# Akr1b3 – Aldose reductase, Mus musculus

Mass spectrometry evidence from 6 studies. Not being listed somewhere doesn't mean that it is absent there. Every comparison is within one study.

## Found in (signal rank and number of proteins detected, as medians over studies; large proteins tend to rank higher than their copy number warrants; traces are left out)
- ML-1 cells [no. 170 of 7000 (1 study)]
- muscle [no. 120 of 3500 (1 study)]
- AML12 cells [no. 260 of 4100 (1 study)]
- Hepa 1-6 cells [no. 390 of 4500 (1 study)]
- B cells [no. 670 of 7500 (1 study)]

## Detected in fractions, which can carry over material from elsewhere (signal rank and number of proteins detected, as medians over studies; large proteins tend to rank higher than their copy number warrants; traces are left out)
- MH-S cells, extracellular vesicles [no. 150 of 4300 (1 study)]